GSTU3 – Glutathione S-transferase GST 5, Glycine max

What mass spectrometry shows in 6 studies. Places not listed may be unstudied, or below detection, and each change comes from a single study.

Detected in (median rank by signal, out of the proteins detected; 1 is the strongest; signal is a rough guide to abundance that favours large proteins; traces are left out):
* leaf — rank 370 of 1800 (4 studies, 230 to 450)
* leaf (Glycine max with Tetranychus urticae) — rank 540 of 840 (1 study)
* alternative protein food — rank 1900 of 4300 (1 study)
* root — rank 3500 of 5500 (1 study)